# Severe acute respiratory syndrome coronavirus 2 ORF3a protein (ORF3a)

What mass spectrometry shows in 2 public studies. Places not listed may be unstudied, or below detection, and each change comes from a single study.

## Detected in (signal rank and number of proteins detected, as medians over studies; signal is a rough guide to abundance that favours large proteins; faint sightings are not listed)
nasal epithelium ALI culture (Homo sapiens with Severe acute respiratory syndrome coronavirus 2)	rank 490 of 4300 (1 study)
A549-hACE2 cells (Homo sapiens with Severe acute respiratory syndrome coronavirus 2)	rank 1800 of 6700 (1 study)

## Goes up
SARS-CoV-2 infection vs mock infection, both with DMSO [human A549-hACE2 cells]: 4.5x (n=2)
SARS-CoV-2 infection (72 h) vs mock infection [primary human nasal epithelial cells differentiated at air-liquid interface]: 82x (n=6)

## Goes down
UNC0642 vs DMSO, SARS-CoV-2 infected [human A549-hACE2 cells]: 1.3x (n=2)